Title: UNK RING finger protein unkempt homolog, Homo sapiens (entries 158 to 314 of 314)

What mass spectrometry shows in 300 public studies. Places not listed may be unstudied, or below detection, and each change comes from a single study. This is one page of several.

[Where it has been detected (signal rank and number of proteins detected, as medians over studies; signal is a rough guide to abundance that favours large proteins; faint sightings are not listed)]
• hTERT RPE-1 cells	no. 4300 of 7100 (1 study)
• HAP1 cells	no. 4300 of 7200 (5 studies, 3700 to 5700)
• EOL-1 cells	no. 3900 of 5900 (1 study)
• kidney tubular epithelial cells	no. 4900 of 9200 (1 study)
• synovial membrane	no. 4300 of 7000 (1 study)
• hippocampal graft (Homo sapiens with Mus musculus)	no. 4500 of 7600 (1 study)
• prostate cancer organoids	no. 4300 of 7100 (1 study)
• U1 cells (Homo sapiens with Human immunodeficiency virus 1)	no. 4100 of 6400 (1 study)
• Ramos cells	no. 4200 of 6700 (2 studies, 4000 to 4500)
• medulloblastoma tumor	no. 4700 of 8300 (1 study)
• HEL92.1.7 cells	no. 4000 of 5800 (1 study)
• ovarian tumor	no. 4700 of 8100 (2 studies, 4100 to 5200)
• TT cells	no. 4700 of 8100 (1 study)
• cultured breast cell line	no. 4300 of 6900 (1 study)
• PANC-1 cells	no. 4000 of 5900 (1 study)
• iPSC-derived myoblasts	no. 3900 of 5700 (1 study)
• renal proximal tubular epithelial cells	no. 4500 of 7500 (1 study)
• HMy2.C1R cells	no. 4600 of 7700 (1 study)
• A375 cells	no. 4900 of 8600 (2 studies, 4700 to 5000)
• colon cancer cells	no. 4100 of 6100 (1 study)
• ME-1 cells	no. 4000 of 5800 (1 study)
• SNU-423 cells	no. 4300 of 6600 (1 study)
• HT-1080 cells	no. 4800 of 8200 (3 studies, 1600 to 5600)
• iPSC-derived macrophages	no. 5100 of 9100 (1 study)
• Huh7 cells	no. 5100 of 9000 (2 studies, 4600 to 5500)
• A431 cells	no. 4800 of 7900 (1 study)
• SEM cells	no. 4900 of 8100 (1 study)
• renal proximal tubular epithelial cells (Homo sapiens with BK polyomavirus)	no. 4700 of 7500 (1 study)
• SK-MEL-2 cells	no. 4900 of 8000 (1 study)
• HT-29 cells	no. 5100 of 8600 (2 studies, 4400 to 5800)
• OPM-2 cells	no. 5000 of 8100 (1 study)
• BT-20 cells	no. 5000 of 8100 (1 study)
• urothelial cells	no. 4800 of 7500 (1 study)
• LX-2 cells	no. 4700 of 7300 (2 studies, 4600 to 4800)
• PC-3 cells	no. 5000 of 8300 (2 studies, 4400 to 5700)
• NCI-H1568 cells	no. 4700 of 7200 (1 study)
• KYSE-270 cells	no. 5100 of 8300 (1 study)
• PSN1 cells	no. 5300 of 8900 (1 study)
• HEK293 Flp-In cells	no. 5200 of 8400 (1 study)
• THP-1 macrophages (Homo sapiens with Vaccinia virus)	no. 4800 of 7200 (1 study)
• OECM-1 cells	no. 4600 of 6700 (1 study)
• THP-1 macrophages	no. 4800 of 7100 (1 study)
• urothelial cells (Homo sapiens with BK polyomavirus)	no. 4900 of 7500 (1 study)
• A2780 cells	no. 4900 of 7300 (1 study)
• 1BR3-hTERT cells	no. 4900 of 7400 (1 study)
• MOLM-13 cells	no. 5000 of 7600 (2 studies, 3900 to 6100)
• HepG2 cells	no. 5100 of 7800 (7 studies, 3300 to 6100)
• U-87 MG cells	no. 5000 of 7400 (1 study)
• LS1034 cells	no. 5200 of 7900 (1 study)
• NCI-H2030 cells	no. 5200 of 7900 (1 study)
• colorectal tumor	no. 5900 of 10000 (1 study)
• BE(2)-C cells	no. 5100 of 7400 (1 study)
• iPSC-derived neurons	no. 5200 of 7600 (2 studies, 4800 to 5600)
• HaCaT cells	no. 5600 of 9000 (2 studies, 5600 to 5700)
• MDA-MB-231 cells	no. 5800 of 9500 (2 studies, 5700 to 5900)
• 293T cells (Homo sapiens with Severe acute respiratory syndrome coronavirus 2)	no. 5300 of 7600 (1 study)
• NCI-H1975 cells	no. 5400 of 7900 (1 study)
• prostate cancer cells	no. 6000 of 9600 (1 study)
• SK-MEL-147 cells	no. 5500 of 8000 (1 study)
• head and neck squamous cell carcinoma tumor	no. 6100 of 9200 (1 study)
• iPSC-derived cardiomyocytes	no. 6700 of 11000 (1 study)
• T-REx-293 cells	no. 6200 of 8900 (1 study)

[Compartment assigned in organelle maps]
• ribosome	Flp-In 293 cells, iNeurons
• nucleosol (UniProt gives cytoplasm)	HCC827 cells, NCI-H322 cells

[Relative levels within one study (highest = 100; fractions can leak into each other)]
• haematopoietic and lymphoid cancer cell lines 100, autonomic ganglia cancer cell lines 73, bone cancer cell lines 72, stomach cancer cell lines 67, down to pleura cancer cell lines 35
• MDA-MB-157 cells 100, HCC1419 cells 83, T47D cells 74, MCF7 cells 67, down to SUM149PT cells 52
• foreskin fibroblasts 100, embryoid bodies 92, induced pluripotent stem cells 55
• COR-L24 cells 100, TT cells 84, KYSE-270 cells 50
• HCT116 cells 100, HEK293T cells 80, RPE1 cells 55, U2OS cells 50
• HPAC cells 100, SW1990 cells 89, MIA PaCa-2 cells 51, PANC-1 cells 39, down to AsPC-1 cells 10

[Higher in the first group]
• dexamethasone (1 µM, 48 h) vs untreated [human A549 lung adenocarcinoma cells]: 2× (n=4)
• cortical organoids (IDMA medium) vs undifferentiated iPSCs [10-week cortical organoids differentiated from human induced pluripotent stem cells vs human induced pluripotent stem cells (UCLiOO017-A-1 line)]: 3.4× (n=3)
• Torin vs DMSO [cultured human cells (FamC set)]: 1.3× (n=4)
• 14 days of differentiation (PBS) vs undifferentiated [human neural stem cells differentiated in culture for 14 days vs human neural stem cells in culture]: 1.9× (n=3)
• embryoid bodies vs iPSCs [embryoid bodies differentiated from human hi12 iPSCs vs human hi12 induced pluripotent stem cells]: 1.7× (n=3)
• embryoid body differentiation vs undifferentiated stem cells [embryoid bodies differentiated from human H9 embryonic stem cells vs human H9 embryonic stem cells]: 1.5× (n=3)
• DMAG-17 (3 days) vs untreated [proliferative early-passage human IMR90 lung fibroblasts]: 1.5× (n=3)
• induced hepatocytes vs iPSCs, both control [induced hepatocytes differentiated from human iPSCs in culture vs human induced pluripotent stem cells]: 1.5× (n=5)
• Ngn2-induced neurons (18 days) vs hiPSCs [human hiPSC-derived Ngn2-induced neurons vs human hiPSCs]: 4.5× (n=2)
• day 4 vs day 0 of neuronal differentiation [H9 human embryonic stem cells differentiating into induced neurons by NGN2 induction]: 1.3× (n=2)
• day 6 vs day 0 of neuronal differentiation [H9 human embryonic stem cells differentiating into induced neurons by NGN2 induction]: 1.4× (n=2)
• day 8 vs day 0 of neuronal differentiation [H9 human embryonic stem cells differentiating into induced neurons by NGN2 induction]: 1.7× (n=2)
• day 10 vs day 0 of neuronal differentiation [H9 human embryonic stem cells differentiating into induced neurons by NGN2 induction]: 1.5× (n=2)
• day 12 vs day 0 of neuronal differentiation [H9 human embryonic stem cells differentiating into induced neurons by NGN2 induction]: 1.5× (n=2)
• day 7 of neuronal induction vs undifferentiated iPSCs [human iPSC-derived cells carrying doxycycline-inducible NGN2, cultured feeder-free]: 2.8× (n=3)
• day 14 of neuronal induction vs undifferentiated iPSCs [human iPSC-derived cells carrying doxycycline-inducible NGN2, cultured feeder-free]: 1.9× (n=3)
• day 3 of neuronal differentiation vs undifferentiated iPSCs [human KOLF2.1J iPSCs differentiated into neurons in culture]: 1.7× (n=5)
• day 7 of neuronal differentiation vs undifferentiated iPSCs [human KOLF2.1J iPSCs differentiated into neurons in culture]: 1.9× (n=5)
• day 10 of neuronal differentiation vs undifferentiated iPSCs [human KOLF2.1J iPSCs differentiated into neurons in culture]: 2.3× (n=5)
• day 14 of neuronal differentiation vs undifferentiated iPSCs [human KOLF2.1J iPSCs differentiated into neurons in culture]: 2.1× (n=5); this study has 2 more such comparisons
• PC3 prostate cancer cells vs benign RWPE-1 cells, both in MEM [human PC3 prostate cancer cells vs human RWPE-1 benign prostate epithelial cells]: 1.6× (n=3)
• day 3 vs day 0 of neuronal induction, 2D culture [human ReNcell neural stem cells differentiated into neurons]: 1.4× (n=2)
• retinoic acid in 3% FBS for 6 days vs undifferentiated [human SH-SY5Y neuroblastoma cells]: 1.6× (n=3)
• 8 days vs 0 min of differentiation [human pluripotent stem cells differentiating into cerebral organoids]: 1.4× (n=4)
• SW620 vs SW480 cells [human SW620 colorectal adenocarcinoma cells vs human SW480 colorectal adenocarcinoma cells]: 1.4× (n=3)

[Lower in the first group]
• osteogenic induction for 14 days vs growth medium (day 0), mock control cells [human ASC/TERT1 adipose-derived mesenchymal stem cells carrying an empty vector]: 1.6× (n=3)
• EBV infection (2 days) vs uninfected [primary B cells isolated from human peripheral blood and cultured]: 1.4× (n=3)
• EBV infection (4 days) vs uninfected [primary B cells isolated from human peripheral blood and cultured]: 1.6× (n=3)
• EBV infection (7 days) vs uninfected [primary B cells isolated from human peripheral blood and cultured]: 1.5× (n=3)
• EBV infection (14 days) vs uninfected [primary B cells isolated from human peripheral blood and cultured]: 1.6× (n=3)
• EBV infection (28 days) vs uninfected [primary B cells isolated from human peripheral blood and cultured]: 1.6× (n=3)
• covalent PIN1 inhibitor CL71 vs DMSO [cultured human cells]: 1.4× (n=2)
• 5 µM FRB44 vs untreated [patient-derived GNS166 glioma stem cells cultured as adherent neural stem cell cultures]: 1.6× (n=4)
• 5 µM FRB56 vs untreated [patient-derived GNS166 glioma stem cells cultured as adherent neural stem cell cultures]: 2× (n=4)
• BRG1 knockout after 8 months vs early time point [human HCT116 colorectal cancer cells]: 1.5× (n=2)
• L444P GCase overexpression vs empty vector [human Flp-In T-REx HEK293 cells inducibly expressing V5-FLAG-tagged GCase or empty vector]: 1.4× (n=2)
• MG132 vs DMSO in complete medium [human HEK293T cells]: 2.1× (n=4)
• MLN4924 vs DMSO in complete medium [human HEK293T cells]: 1.6× (n=4)
• MG132 vs DMSO in cysteine-free medium [human HEK293T cells]: 2.1× (n=4)
• MLN4924 vs DMSO in cysteine-free medium [human HEK293T cells]: 1.5× (n=4)
• narciclasine (24 h) vs DMSO [human HMC3 microglial cells]: 1.6× (n=3)
• Inflachromene (5 days) vs untreated [proliferative early-passage human IMR90 lung fibroblasts]: 2.2× (n=3)
• replicative senescence vs proliferative cells [human IMR90 lung fibroblasts]: 1.5× (n=4)
• day 60 vs day 5 of maturation, cTnC D65A mutant [human iPSC-derived cardiomyocytes]: quantified only in D65A day 5 (n=3)
• day 7 of differentiation vs day 0 iPSCs [human Ff-I01 iPSCs differentiated into hepatocyte-like cells in 2D culture]: 2.1× (n=3)
• day 9 of differentiation vs day 0 iPSCs [human Ff-I01 iPSCs differentiated into hepatocyte-like cells in 2D culture]: 1.5× (n=3)
• day 11 of differentiation vs day 0 iPSCs [human Ff-I01 iPSCs differentiated into hepatocyte-like cells in 2D culture]: 1.5× (n=3)
• day 13 of differentiation vs day 0 iPSCs [human Ff-I01 iPSCs differentiated into hepatocyte-like cells in 2D culture]: 1.9× (n=3); this study has 2 more such comparisons
• chronic BRAF-inhibitor resistant vs parental, both DMSO-treated [human K029A melanoma cells]: 2× (n=3)
• palbociclib (7 days) vs DMSO, serum-free medium for the last 24 h [human MDA-MB-231 breast cancer cells]: 1.4× (n=3)
• 500 nM brequinar (7 days) vs DMSO [human PaTu-8902 pancreatic cancer cells]: 2.2× (n=3)
• 5 uM brequinar (7 days) vs DMSO [human PaTu-8902 pancreatic cancer cells]: 2× (n=3)
• day 18 vs day 0 of neuronal induction, 3D culture [human ReNcell neural stem cells differentiated into neurons]: 1.4× (n=2)
• 48 h after enzymatic dissociation vs undissociated monolayer [human induced pluripotent stem cell-derived retinal pigment epithelium monolayers]: 1.3× (n=3)
• palbociclib alone (enlarged) vs palbociclib plus Torin1 for 6 days [human RPE1 cells arrested in G1 with palbociclib]: 1.4× (n=3)
• enlarged cells vs contact-inhibited cells, both in palbociclib for 6 days [human RPE1 cells arrested in G1 with palbociclib]: 1.4× (n=3)
• differentiation for 10 days vs undifferentiated, wild type [human SH-SY5Y neuroblastoma cells]: 2× (n=3)
• 10-fold excess cysteine vs complete medium (24 h) [human SKBR3 cells]: 1.6× (n=3)
• TA shRNA knockdown vs no knockdown, both with doxycycline for 9 days [human WaGa Merkel cell carcinoma cells]: quantified only in control (n=3)

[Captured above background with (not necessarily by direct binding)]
• BirA-ADAR1 p150 vs BirA-GFP, untreated [BioID proximity-labeling pull-downs from human Flp-In T-REx 293 cells]: quantified only in p150 untreated (n=3)
• BirA-ADAR1 p150 vs BirA-GFP, both interferon alpha 2a treated [BioID proximity-labeling pull-downs from human Flp-In T-REx 293 cells]: quantified only in p150 IFN (n=3)
• PLPBP co-immunoprecipitation vs control IgG [co-immunoprecipitations from human HEK293 cells]: quantified only in PLPBP IP (n=4)
• TurboID-SCAPER pull-down vs untagged cells, both with combretastatin A4 [streptavidin pull-downs of biotinylated proteins from human Flp-In T-REx HEK293 cells]: 5.6× (n=2)
• HA-miniTurboID-DPP9 pull-down vs DPP9 knockout cells without bait [streptavidin pull-downs of biotinylated proteins from human HEK293 DPP9 knockout Flp-In T-REx cells]: quantified only in mTB-DPP9 bait (n=3)
• wild-type TTP-APEX2 pull-down vs GFP-APEX2 control [streptavidin pull-downs of APEX2-labelled proteins from doxycycline-induced human HEK293T cells expressing APEX2 fusion constructs]: 2.6× (n=3)
• miniTurbo-LRRK2 pull-down vs miniTurbo tag alone [miniTurbo streptavidin pull-downs from human HEK293T cells]: 2.7× (n=8)
• anti-BOLL pull-down vs IgG control pull-down [immunoprecipitates from oocyte-like cells differentiated from human H9 embryonic stem cells with BMP4 and BOLL overexpression]: quantified only in anti-BOLL (n=2)

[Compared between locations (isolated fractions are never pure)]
• nucleus vs cytosol, resting cells [Homo sapiens CD4+ T cells]: 2.3× lower (n=3)
• membrane/organelle fraction vs cytosol, resting cells [Homo sapiens CD4+ T cells]: 1.6× lower (n=3)
• fibroblasts vs iPSCs [Homo sapiens]: 1.8× higher (n=3)
• 100,000 g pellet vs 10,000 g pellet [extracellular vesicles from conditioned medium of human Jurkat cells]: 1.9× lower (n=3)

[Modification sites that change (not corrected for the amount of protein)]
• S240 phosphorylation (Q9C0B0): 10% serum (10 min) vs untreated [human cardiac myocytes (HCM) in culture]: 1.5× lower (n=4)
• S375 phosphorylation (Q9C0B0): cisplatin for 24 h vs untreated, V5 control cells [human OVCAR5 ovarian cancer cells]: 5.3× higher (n=4)
• S378 phosphorylation (Q9C0B0): 10% serum (10 min) vs untreated [human ML-1 cells]: 4.8× lower (n=4)
• S378 phosphorylation (Q9C0B0): cisplatin for 24 h vs untreated, V5 control cells [human OVCAR5 ovarian cancer cells]: 5.2× higher (n=4)
• S378 phosphorylation (Q9C0B0): cisplatin for 24 h vs untreated, V5-CT45 cells [human OVCAR5 ovarian cancer cells]: 3× higher (n=4)
• S378 phosphorylation (Q9C0B0): additional 10% serum (10 min) vs untreated [human SU-DHL-4 cells]: 25× lower (n=4)
• S378 phosphorylation (Q9C0B0): 10 µM L41 (72 h) vs untreated [human U251 glioblastoma cells]: 1.6× higher (n=4)
• S385 phosphorylation (Q9C0B0): 10% serum (10 min) vs untreated [human cardiac myocytes (HCM) in culture]: 1.7× lower (n=4)
• S385 phosphorylation (Q9C0B0): monkeypox virus infection (24 h) vs mock [human foreskin fibroblast HFF-1 cells]: 2.2× lower (n=5)
• S385 phosphorylation (Q9C0B0): cisplatin for 24 h vs untreated, V5 control cells [human OVCAR5 ovarian cancer cells]: 1.5× higher (n=4)
• S385 phosphorylation (Q9C0B0): cisplatin for 24 h vs untreated, V5-CT45 cells [human OVCAR5 ovarian cancer cells]: 1.6× higher (n=4)
• S385 phosphorylation (Q9C0B0): DYRK1B-SFB overexpression (doxycycline, 36 h) vs DYRK1B control line [human RPE1 epithelial cells]: 2× lower (n=2)
• S385 phosphorylation (Q9C0B0): 2 µM rosiglitazone vs solvent control [differentiated human SGBS adipocytes at day 12]: 2.1× lower (n=4)
• S385 phosphorylation (Q9C0B0): differentiated adipocytes (solvent) vs preadipocytes [differentiated human SGBS adipocytes at day 12 vs human SGBS preadipocytes]: 2.6× higher (n=4)
• S385 phosphorylation (Q9C0B0): 10 µM L41 (72 h) vs untreated [human U251 glioblastoma cells]: 1.5× higher (n=4)
• S411 phosphorylation (Q9C0B0): 10% serum (10 min) vs untreated [human cardiac myocytes (HCM) in culture]: 1.9× higher (n=4)